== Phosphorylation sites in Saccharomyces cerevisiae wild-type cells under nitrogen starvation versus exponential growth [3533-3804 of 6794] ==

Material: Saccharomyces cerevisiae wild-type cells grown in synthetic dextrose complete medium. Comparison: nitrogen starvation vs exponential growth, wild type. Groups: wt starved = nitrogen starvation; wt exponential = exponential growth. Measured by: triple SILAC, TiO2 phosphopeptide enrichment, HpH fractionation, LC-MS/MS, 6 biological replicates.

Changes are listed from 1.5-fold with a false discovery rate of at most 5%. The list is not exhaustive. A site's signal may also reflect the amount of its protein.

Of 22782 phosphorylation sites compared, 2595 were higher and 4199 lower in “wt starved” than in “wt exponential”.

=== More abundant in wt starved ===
Gene name,Site,Protein id,Protein,Fold,q
PTR2,S6,P32901,Peptide transporter PTR2,1.7×,7e-05
OSH3,S427,P38713,Oxysterol-binding protein homolog 3,1.7×,3e-05
TRS31,S117,Q03337,Trafficking protein particle complex subunit 31,1.7×,0.0008
STH1,S171,P32597,Nuclear protein STH1/NPS1,1.7×,0.02
YAP1,T165,P19880,AP-1-like transcription factor YAP1,1.7×,0.001
RLM1,S374,Q12224,Transcription factor RLM1,1.7×,3e-06
BOI2,S477,P39969,BEM1-interacting protein 2,1.7×,0.0007
FPK1,S429,P53739,Flippase kinase 1,1.7×,1e-05
ENT1,S175,Q12518,Epsin-1,1.7×,1e-05
SYG1,S860,P40528,Protein SYG1,1.7×,0.0001
HOM6,T272,P31116,Homoserine dehydrogenase,1.7×,0.001
NVJ1,S199,P38881,Nucleus-vacuole junction protein 1,1.7×,3e-06
PMD1,S785,P32634,Negative regulator of sporulation PMD1,1.7×,1e-05
MIG1,T371,P27705,Regulatory protein MIG1,1.7×,0.0001
GUP1,S8,P53154,Membrane-bound O-acyltransferase GUP1,1.7×,0.001
JIP4,S804,Q03361,Uncharacterized protein JIP4,1.7×,8e-06
RVS167,S11,P39743,Reduced viability upon starvation protein 167,1.7×,0.002
PFK2,S160,P16862,ATP-dependent 6-phosphofructokinase subunit beta,1.7×,0.0008
BRE5,S301,P53741,UBP3-associated protein BRE5,1.7×,0.007
RPL25,T119,P04456,Large ribosomal subunit protein uL23,1.7×,0.001
KIN1,S25,P13185,Serine/threonine protein kinase KIN1,1.7×,0.007
LSB3,T396,P43603,LAS seventeen-binding protein 3,1.7×,0.0009
MET6,S476,P05694,5-methyltetrahydropteroyltriglutamate--homocysteine methyltransferase,1.7×,0.0008
MEP2,T478,P41948,Ammonium transporter MEP2,1.7×,0.004
LCB5,S174,Q06147,Sphingoid long chain base kinase 5,1.7×,0.03
SEA4,S136,P38164,SEH-associated protein 4,1.7×,9e-05
OSH3,S209,P38713,Oxysterol-binding protein homolog 3,1.7×,2e-06
SEA4,S895,P38164,SEH-associated protein 4,1.7×,2e-06
RRI1,S378,Q12468,COP9 signalosome complex subunit 5,1.7×,0.02
ARB1,T28,P40024,ABC transporter ATP-binding protein ARB1,1.7×,0.005
COT1,S407,P32798,Vacuolar zinc transporter COT1,1.7×,8e-05
EIS1,S744,Q05050,Eisosome protein 1,1.7×,2e-06
GPD1,S27,Q00055,Glycerol-3-phosphate dehydrogenase [NAD(+)] 1,1.7×,2e-06
SSE1,T269,P32589,Heat shock protein homolog SSE1,1.7×,0.0001
GEA2,T1445,P39993,ARF guanine-nucleotide exchange factor 2,1.7×,0.007
SAP155,S58,P43612,SIT4-associating protein SAP155,1.7×,0.0008
PAH1,S168,P32567,Phosphatidic acid phosphohydrolase 1,1.7×,0.0005
PEX14,S254,P53112,Peroxisomal membrane protein PEX14,1.7×,2e-05
SEC9,S315,P40357,Protein transport protein SEC9,1.7×,0.0002
NVJ2,S531,Q06833,Nucleus-vacuole junction protein 2,1.7×,0.004
GCD11,S489,P32481,Eukaryotic translation initiation factor 2 subunit gamma,1.7×,0.007
MSL5,S376,Q12186,Branchpoint-bridging protein,1.7×,2e-06
RPL5,T256,P26321,Large ribosomal subunit protein uL18,1.7×,0.002
AHP1,T123,P38013,Peroxiredoxin AHP1,1.7×,9e-05
PPR1,S22,P07272,Pyrimidine pathway regulatory protein 1,1.7×,7e-05
AAT2,S297,P23542,"Aspartate aminotransferase, cytoplasmic",1.7×,0.007
RPS13,S48,P05756,Small ribosomal subunit protein uS15,1.7×,2e-06
SNF2,S716,P22082,Transcription regulatory protein SNF2,1.7×,6e-05
HXT5,S55,P38695,Probable glucose transporter HXT5,1.7×,0.0004
MSN2,S638,P33748,Zinc finger protein MSN2,1.7×,0.007
ECM30,S1120,Q06673,Protein ECM30,1.7×,0.007
MYO3,S1136,P36006,Myosin-3,1.7×,0.007
SHP1,T112,P34223,UBX domain-containing protein 1,1.7×,5e-05
YGR237C,S234,P50089,Uncharacterized protein YGR237C,1.7×,0.0002
RTN2,S278,Q12443,Reticulon-like protein 2,1.7×,2e-05
DNF2,T1533,Q12675,Phospholipid-transporting ATPase DNF2,1.7×,2e-06
MOB1,S80,P40484,DBF2 kinase activator protein MOB1,1.7×,2e-06
SPT2,S173,P06843,Protein SPT2,1.7×,3e-06
NPR2,S375,P39923,Nitrogen permease regulator 2,1.7×,4e-05
MSO1,S100,P53604,Protein MSO1,1.7×,2e-06
FPK1,S144,P53739,Flippase kinase 1,1.7×,0.002
NOT5,T263,Q12514,General negative regulator of transcription subunit 5,1.7×,0.003
AFT1,S56,P22149,Iron-regulated transcriptional activator AFT1,1.7×,2e-06
BCK1,S505,Q01389,Serine/threonine-protein kinase BCK1/SLK1/SSP31,1.7×,0.007
LTE1,S212,P07866,Guanine nucleotide exchange factor LTE1,1.7×,0.02
MDM36,S335,Q06820,Mitochondrial distribution and morphology protein 36,1.7×,0.0008
CRP1,S390,P38845,Cruciform DNA-recognizing protein 1,1.7×,2e-06
DSF2,T325,P38213,Protein DSF2,1.7×,0.0007
JIP4,S686,Q03361,Uncharacterized protein JIP4,1.7×,4e-05
SBE2,S56,P42223,Protein SBE2,1.7×,0.02
NOP12,S126,Q08208,Nucleolar protein 12,1.7×,0.002
DPH2,S480,P32461,2-(3-amino-3-carboxypropyl)histidine synthase subunit 2,1.7×,0.01
SEC7,S447,P11075,ADP-ribosylation factor guanine nucleotide-exchange factor SEC7,1.7×,0.008
RTS2,S147,P40962,Zinc finger protein RTS2,1.7×,6e-05
YGR130C,T721,P53278,Uncharacterized protein YGR130C,1.7×,0.0001
RAS1,S281,P01119,Ras-like protein 1,1.7×,0.0009
HSP26,T48,P15992,Heat shock protein 26,1.7×,0.002
DUO1,S2,P53168,DASH complex subunit DUO1,1.7×,9e-05
ACE2,T563,P21192,Metallothionein expression activator,1.7×,0.0001
SSN2,S755,P38931,Mediator of RNA polymerase II transcription subunit 13,1.7×,3e-05
ULP1,S193,Q02724,Ubiquitin-like-specific protease 1,1.7×,2e-06
SOD1,T71,P00445,Superoxide dismutase [Cu-Zn],1.7×,0.0003
ALY1,S824,P36117,Arrestin-related trafficking adapter 6,1.7×,0.0003
SBP1,T119,P10080,Single-stranded nucleic acid-binding protein,1.7×,2e-06
POL32,S313,P47110,DNA polymerase delta subunit 3,1.7×,4e-05
CLA4,S308,P48562,Serine/threonine-protein kinase CLA4,1.7×,4e-06
BEM2,S124,P39960,GTPase-activating protein BEM2/IPL2,1.7×,0.0008
TRS65,S388,P32893,Trafficking protein particle complex II-specific subunit 65,1.7×,0.004
NAB6,S449,Q03735,RNA-binding protein NAB6,1.7×,6e-05
TMT1,S84,P32643,Trans-aconitate 3-methyltransferase,1.7×,3e-05
MMS22,S897,Q06164,E3 ubiquitin-protein ligase substrate receptor MMS22,1.7×,0.0009
ELM1,S581,P32801,Serine/threonine-protein kinase ELM1,1.7×,5e-05
SPT20,S438,P50875,SAGA complex subunit SPT20,1.7×,0.0006
BEM1,S141,P29366,Bud emergence protein 1,1.7×,0.03
PDR16,S349,P53860,Phosphatidylinositol transfer protein PDR16,1.7×,6e-05
ARG80,S11,P07249,Arginine metabolism regulation protein I,1.7×,2e-05
PTR2,S9,P32901,Peptide transporter PTR2,1.7×,2e-06
UTP23,S217,Q12339,rRNA-processing protein UTP23,1.7×,0.008
FBA1,S268,P14540,Fructose-bisphosphate aldolase,1.7×,0.008
CCC1,S29,P47818,Protein CCC1,1.7×,0.0009
FLC3,T715,P53121,Putative flavin carrier protein 3,1.7×,0.01
RPL38,T6,P49167,Large ribosomal subunit protein eL38,1.7×,8e-05
RGA2,S364,Q06407,Rho-type GTPase-activating protein 2,1.7×,0.008
DNF2,S386,Q12675,Phospholipid-transporting ATPase DNF2,1.7×,0.0006
FYV8,S79,P46949,Protein FYV8,1.7×,0.008
BCK1,S734,Q01389,Serine/threonine-protein kinase BCK1/SLK1/SSP31,1.7×,0.0001
RPN8,S311,Q08723,26S proteasome regulatory subunit RPN8,1.7×,0.008
ZRG17,S137,P53735,Protein ZRG17,1.7×,2e-06
PTR2,S597,P32901,Peptide transporter PTR2,1.7×,0.006
SSD1,S492,P24276,Protein SSD1,1.7×,2e-06
CDC25,S734,P04821,Cell division control protein 25,1.7×,2e-05
EDE1,S265,P34216,EH domain-containing and endocytosis protein 1,1.7×,0.02
KKQ8,S232,P36004,Probable serine/threonine-protein kinase KKQ8,1.7×,1e-05
YGR130C,S299,P53278,Uncharacterized protein YGR130C,1.7×,0.001
CDC15,S582,P27636,Cell division control protein 15,1.7×,0.008
LTE1,S1080,P07866,Guanine nucleotide exchange factor LTE1,1.7×,2e-05
MRL1,S337,Q06815,Mannose 6-phosphate receptor-like protein 1,1.7×,0.0004
FUN30,T131,P31380,ATP-dependent helicase FUN30,1.7×,3e-06
GPR1,S860,Q12361,G protein-coupled receptor GPR1,1.7×,0.005
RPG1,S504,P38249,Eukaryotic translation initiation factor 3 subunit A,1.7×,0.01
HSP12,S73,P22943,12 kDa heat shock protein,1.7×,6e-06
HXT5,S52,P38695,Probable glucose transporter HXT5,1.7×,0.0002
FAB1,S1630,P34756,1-phosphatidylinositol 3-phosphate 5-kinase FAB1,1.7×,0.0001
RPS20,S66,P38701,Small ribosomal subunit protein uS10,1.7×,3e-05
CUE4,T44,Q04201,CUE domain-containing protein CUE4,1.7×,0.0009
FRS1,S331,P15624,Phenylalanine--tRNA ligase beta subunit,1.7×,0.03
GCN5,T16,Q03330,Histone acetyltransferase GCN5,1.7×,0.0009
ECM21,S140,P38167,Protein ECM21,1.7×,9e-06
TEF1,Y56,P02994,Elongation factor 1-alpha,1.7×,0.008
PSP2,S238,P50109,Protein PSP2,1.7×,2e-06
TFB1,T143,P32776,General transcription and DNA repair factor IIH subunit TFB1,1.7×,0.01
APL3,S714,P38065,AP-2 complex subunit alpha,1.7×,0.0001
YPL247C,S78,Q12523,WD repeat-containing protein YPL247C,1.7×,0.003
SPA2,S970,P23201,Protein SPA2,1.7×,8e-06
YCK3,S446,P39962,Casein kinase I homolog 3,1.7×,0.001
FLC3,S718,P53121,Putative flavin carrier protein 3,1.7×,0.0003

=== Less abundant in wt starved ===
Gene name,Site,Accession,Description,Fold,q
MLF3,S293,P32047,Protein MLF3,2.3×,5e-07
BMH1,S33,P29311,Protein BMH1,2.3×,0.008
ORC2,T174,P32833,Origin recognition complex subunit 2,2.3×,3e-06
MKS1,S353,P34072,Negative regulator of RAS-cAMP pathway,2.3×,0.0003
CLB5,S28,P30283,S-phase entry cyclin-5,2.3×,0.03
UTP14,S423,Q04500,U3 small nucleolar RNA-associated protein 14,2.3×,0.006
IGD1,T8,P43598,Inhibitor of glycogen debranching 1,2.3×,6e-06
BIR1,T488,P47134,Chromosomal passenger complex protein BIR1,2.3×,7e-05
AVT1,S15,P47082,Vacuolar amino acid transporter 1,2.3×,0.004
SKG3,S565,Q06315,Protein SKG3,2.3×,4e-05
REV1,S91,P12689,DNA repair protein REV1,2.3×,0.0002
RAD18,S153,P10862,Postreplication repair E3 ubiquitin-protein ligase RAD18,2.3×,0.004
AIM44,T431,Q99299,Altered inheritance of mitochondria protein 44,2.3×,9e-05
MIG1,T236,P27705,Regulatory protein MIG1,2.3×,0.0003
PSD1,S251 and/or S254,P39006,"Phosphatidylserine decarboxylase proenzyme 1, mitochondrial",2.3×,0.002
SWI5,T520,P08153,Transcriptional factor SWI5,2.3×,0.004
DOT6,T293,P40059,Transcriptional regulatory protein DOT6,2.3×,0.0001
AIM44,S368,Q99299,Altered inheritance of mitochondria protein 44,2.3×,5e-07
TPO2,S105,P53283,Polyamine transporter 2,2.3×,0.0003
RRP9,S76,Q06506,Ribosomal RNA-processing protein 9,2.3×,8e-06
FYV8,S452,P46949,Protein FYV8,2.3×,3e-06
ARO2,S135,P28777,Chorismate synthase ARO2,2.2×,0.0001
JJJ3,S43,P47138,Diphthamide biosynthesis protein 4,2.2×,0.0003
PSK1,S112,P31374,Serine/threonine-protein kinase PSK1,2.2×,2e-05
YPL150W,S450,Q12152,Putative serine/threonine-protein kinase YPL150W,2.2×,0.003
RTC1,S1114,Q08281,Restriction of telomere capping protein 1,2.2×,0.004
BUD4,S96,P47136,Bud site selection protein 4,2.2×,5e-07
MCM6,T75,P53091,DNA replication licensing factor MCM6,2.2×,0.0003
PIL1,T14,P53252,Sphingolipid long chain base-responsive protein PIL1,2.2×,1e-06
AHC1,S247,Q12433,Protein AHC1,2.2×,0.0002
CDC73,S143,Q06697,Cell division control protein 73,2.2×,5e-06
FUN12,S257,P39730,Eukaryotic translation initiation factor 5B,2.2×,5e-07
ZDS1,S277,P50111,Protein ZDS1,2.2×,0.0002
HAA1,S505,Q12753,Transcriptional activator HAA1,2.2×,0.004
ECM32,S212,P32644,Putative ATP-dependent RNA helicase ECM32,2.2×,0.0002
RTC1,S1140,Q08281,Restriction of telomere capping protein 1,2.2×,0.005
DIF1,S104,O13577,Damage-regulated import facilitator 1,2.2×,4e-06
YMR102C,S715,Q03177,WD repeat-containing protein YMR102C,2.2×,2e-05
AKL1,S465,P38080,Serine/threonine-protein kinase AKL1,2.2×,6e-05
RTC1,S1115,Q08281,Restriction of telomere capping protein 1,2.2×,0.008
SLF1,S429,Q12034,Protein SLF1,2.2×,0.004
FUN30,S27,P31380,ATP-dependent helicase FUN30,2.2×,1e-05
NOP19,S165,P53317,Nucleolar protein 19,2.2×,3e-06
PIN2,T134,Q12057,[PSI+] induction protein 2,2.2×,0.0004
TCO89,S104,Q08921,Target of rapamycin complex 1 subunit TCO89,2.2×,0.008
SKN1,S180,P33336,Beta-glucan synthesis-associated protein SKN1,2.2×,0.01
MAD3,S490,P47074,Spindle assembly checkpoint component MAD3,2.2×,0.0001
SSH4,S459,P32343,Protein SSH4,2.2×,0.004
TRK1,T12,P12685,High-affinity potassium transport protein,2.2×,0.01
PSD1,S56,P39006,"Phosphatidylserine decarboxylase proenzyme 1, mitochondrial",2.2×,0.004
YJR056C,S221,P47115,Uncharacterized protein YJR056C,2.2×,2e-05
STB1,T125,P42845,Protein STB1,2.2×,3e-06
NRG1,T89,Q03125,Transcriptional regulator NRG1,2.2×,3e-06
REG1,S977,Q00816,Resistance to glucose repression protein 1,2.2×,0.0001
HAA1,S473,Q12753,Transcriptional activator HAA1,2.2×,1e-05
FRS2,S311,P15625,Phenylalanine--tRNA ligase alpha subunit,2.2×,2e-05
SSH4,T483,P32343,Protein SSH4,2.2×,0.0008
STP2,S347,P38704,Transcription factor STP2,2.2×,6e-05
GIC2,S308,Q06648,GTPase-interacting component 2,2.2×,0.003
NAB6,S1040,Q03735,RNA-binding protein NAB6,2.2×,0.004
FRT1,S267,Q99332,Protein HPH1,2.2×,4e-05
REG1,S972,Q00816,Resistance to glucose repression protein 1,2.2×,0.002
SDH3,S47,P33421,"Succinate dehydrogenase [ubiquinone] cytochrome b subunit, mitochondrial",2.2×,0.0005
NUP145,T450,P49687,Nucleoporin NUP145,2.2×,9e-05
CHO2,S710,P05374,Phosphatidylethanolamine N-methyltransferase,2.2×,0.008
SYG1,S868,P40528,Protein SYG1,2.2×,7e-06
YNR063W,S77,P53749,Uncharacterized transcriptional regulatory protein YNR063W,2.2×,0.001
VID28,S6,P40547,GID complex subunit 5,2.2×,0.0003
RTS1,T257,P38903,Serine/threonine-protein phosphatase 2A 56 kDa regulatory subunit delta isoform,2.2×,8e-07
KCS1,S581,Q12494,Inositol hexakisphosphate kinase 1,2.2×,5e-07
GIP3,T264,Q03016,GLC7-interacting protein 3,2.2×,1e-05
BUD4,S232,P47136,Bud site selection protein 4,2.2×,0.0001
MSA2,S147,P36157,Putative transcriptional activator MSA2,2.2×,0.02
SWI5,T339,P08153,Transcriptional factor SWI5,2.2×,5e-07
MPC54,S453,Q08550,Meiotic plaque component protein 54,2.2×,0.0001
PBP1,S453,P53297,PAB1-binding protein 1,2.2×,4e-05
PIB2,S6,P53191,Glutamine sensor PIB2,2.2×,9e-06
MSG5,S98,P38590,Tyrosine-protein phosphatase MSG5,2.2×,2e-06
AVO1,T597,Q08236,Target of rapamycin complex 2 subunit AVO1,2.2×,3e-06
IRC8,S305,P47046,Uncharacterized protein IRC8,2.2×,6e-05
SMY1,S557,P32364,Kinesin-related protein SMY1,2.2×,0.01
EBP2,S12,P36049,rRNA-processing protein EBP2,2.2×,0.0001
KEL1,T626,P38853,Kelch repeat-containing protein 1,2.2×,0.004
AVT4,Y47,P50944,Vacuolar amino acid transporter 4,2.2×,0.004
KSP1,S615,P38691,Serine/threonine-protein kinase KSP1,2.2×,0.005
PAR32,T253,Q12515,Protein PAR32,2.2×,0.003
SAP155,S253,P43612,SIT4-associating protein SAP155,2.2×,6e-05
STU1,T1134,P38198,Protein STU1,2.2×,0.0003
TIM44,S102,Q01852,Mitochondrial import inner membrane translocase subunit TIM44,2.2×,0.004
GIC2,S323,Q06648,GTPase-interacting component 2,2.2×,5e-07
HOG1,T174,P32485,Mitogen-activated protein kinase HOG1,2.2×,0.0008
GCV2,S29,P49095,"Glycine dehydrogenase (decarboxylating), mitochondrial",2.2×,0.01
NRM1,S234,P53718,Transcription factor NRM1,2.2×,0.0001
TPO2,S102,P53283,Polyamine transporter 2,2.2×,5e-07
ATG1,S666,P53104,Serine/threonine-protein kinase ATG1,2.2×,0.001
RLP7,S278,P40693,Ribosome biogenesis protein RLP7,2.2×,5e-07
BAS1,S268,P22035,Myb-like DNA-binding protein BAS1,2.2×,0.0002
YBR138C,S241,P38277,Uncharacterized protein YBR138C,2.2×,1e-05
COS111,S441,P38308,F-box protein COS111,2.2×,0.008
PHB2,S4,P50085,Prohibitin-2,2.2×,0.0001
SDH8,S95,P38345,"Succinate dehydrogenase assembly factor 4, mitochondrial",2.2×,1e-06
NUT1,S257,P53114,Mediator of RNA polymerase II transcription subunit 5,2.2×,1e-06
SVL3,T452,Q03088,Styryl dye vacuolar localization protein 3,2.2×,5e-06
LST4,S393,P34239,Protein LST4,2.2×,0.0009
PWP1,S99,P21304,Periodic tryptophan protein 1,2.2×,0.004
RIM15,S30,P43565,Serine/threonine-protein kinase RIM15,2.2×,8e-06
RIM15,S28,P43565,Serine/threonine-protein kinase RIM15,2.2×,0.0007
RAV1,S1219,P47104,Regulator of V-ATPase in vacuolar membrane protein 1,2.2×,6e-05
WWM1,S75,P43582,WW domain-containing protein WWM1,2.2×,0.002
DBF4,T413,P32325,DDK kinase regulatory subunit DBF4,2.2×,0.004
SKG3,S870,Q06315,Protein SKG3,2.2×,0.0004
FRK1,S403,Q03002,Fatty acyl-CoA synthetase and RNA processing-associated kinase 1,2.2×,0.004
CDC27,S293,P38042,Anaphase-promoting complex subunit CDC27,2.2×,0.0009
RPG1,T883,P38249,Eukaryotic translation initiation factor 3 subunit A,2.2×,0.02
CBP6,S74,P07253,Cytochrome B pre-mRNA-processing protein 6,2.2×,8e-05
SIN3,S391,P22579,Transcriptional regulatory protein SIN3,2.2×,0.004
FAR1,S190,P21268,Cyclin-dependent kinase inhibitor FAR1,2.2×,0.007
ESL2,S146,P36168,EST/SMG-like protein 2,2.2×,0.004
BIM1,T249,P40013,Protein BIM1,2.2×,5e-07
LAT1,S165,P12695,"Dihydrolipoyllysine-residue acetyltransferase component of pyruvate dehydrogenase complex, mitochondrial",2.2×,0.007
HSL1,S587,P34244,Probable serine/threonine-protein kinase HSL1,2.2×,1e-05
KCC4,S421,P25389,Probable serine/threonine-protein kinase KCC4,2.2×,0.004
RPG1,T869,P38249,Eukaryotic translation initiation factor 3 subunit A,2.2×,0.04
VID30,S248,P53076,GID complex subunit 1,2.2×,7e-07
KIC1,T620,P38692,Serine/threonine-protein kinase KIC1,2.2×,8e-06
DUO1,S10,P53168,DASH complex subunit DUO1,2.2×,0.005
ACO1,S467,P19414,"Aconitate hydratase, mitochondrial",2.2×,0.04
YSC84,T334,P32793,Protein YSC84,2.2×,0.02
UBP10,S16,P53874,Ubiquitin carboxyl-terminal hydrolase 10,2.2×,0.006
RTG3,S81,P38165,Retrograde regulation protein 3,2.2×,0.003
TGL5,S542,Q12043,Triacylglycerol lipase 5,2.2×,0.004
PDR15,S28,Q04182,ATP-dependent permease PDR15,2.2×,0.0007
RCK2,S520,P38623,Serine/threonine-protein kinase RCK2,2.2×,6e-07
ZRG17,S499,P53735,Protein ZRG17,2.2×,0.0003
VAC14,S767,Q06708,Vacuole morphology and inheritance protein 14,2.2×,2e-06
MSB1,S874,P21339,Morphogenesis-related protein MSB1,2.2×,2e-06